## Amine oxidase (MAOA), Gallus gallus

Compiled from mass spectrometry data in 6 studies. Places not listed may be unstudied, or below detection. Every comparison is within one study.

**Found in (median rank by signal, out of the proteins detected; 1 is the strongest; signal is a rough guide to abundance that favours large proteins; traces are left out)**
- bursa of Fabricius (Gallus gallus with Reticuloendotheliosis virus)  rank 1200 of 5600 (1 study)
- midbrain  rank 2400 of 5800 (1 study)
- brain  rank 2900 of 6300 (1 study)
- liver  rank 3100 of 5300 (1 study)

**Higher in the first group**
- chondrogenic micromass cultures from chicken embryonic limb bud chondroprogenitor cells | day 15 vs day 1 of chondrogenic culture | 2.6-fold (n=3)
- chondrogenic micromass cultures from chicken embryonic limb bud chondroprogenitor cells | day 6 vs day 1 of chondrogenic culture | 3.6-fold (n=3)

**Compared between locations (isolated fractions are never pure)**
- Gallus gallus embryo cells | migrasomes (collagen) vs cell body | 2.1-fold higher (n=3)
- Gallus gallus embryo cells | migrasomes (trypsin) vs cell body | 2.6-fold higher (n=2)